Bos taurus AGPS – Alkylglycerone-phosphate synthase [A0A3Q1NBU3]

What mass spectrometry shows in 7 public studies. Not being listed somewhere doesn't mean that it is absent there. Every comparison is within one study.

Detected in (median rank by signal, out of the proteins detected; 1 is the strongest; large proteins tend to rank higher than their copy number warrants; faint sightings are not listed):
* 4-6 cell embryo: #670 of 1600 (1 study)
* granulosa cells: #1400 of 4100 (1 study)
* blastocyst: #1200 of 2200 (2 studies, 780 to 1500)
* embryo: #1100 of 1700 (1 study)
* myoblasts: #1900 of 4800 (1 study)
* kidney: #2100 of 5200 (1 study)
* testis: #2600 of 4400 (1 study)

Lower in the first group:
* primary bovine myoblast lines derived from skeletal muscle and expanded in culture; conventional differentiation medium vs undifferentiated myoblasts in myoblast medium: 1.6-fold (n=2)